# Spent medium of human SGBS adipocytes exposed to 10 µM MINCH during differentiation

SGBS preadipocytes from a human cell strain were differentiated for 12 days without rosiglitazone, with or without 10 µM MINCH, the main metabolite of the plasticizer DINCH. Medium was renewed every second day to mimic continuous exposure. Metabolites released into the medium were measured by targeted LC-MS.

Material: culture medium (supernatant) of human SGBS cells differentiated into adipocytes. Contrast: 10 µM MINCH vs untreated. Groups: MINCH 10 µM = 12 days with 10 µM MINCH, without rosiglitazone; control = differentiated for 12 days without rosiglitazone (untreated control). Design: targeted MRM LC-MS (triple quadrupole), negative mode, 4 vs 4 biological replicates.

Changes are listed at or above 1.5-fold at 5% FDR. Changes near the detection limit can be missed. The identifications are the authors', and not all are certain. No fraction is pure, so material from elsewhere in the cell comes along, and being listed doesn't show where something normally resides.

Of 6 compounds tested, 2 were higher and none lower in “MINCH 10 µM” than in “control”.

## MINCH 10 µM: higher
Lactic acid; 2.2x
Alanine; 1.9x

Medium from MINCH-exposed cells holds more lactate and alanine, two end products of pyruvate. Rosiglitazone shifts the medium in the same direction.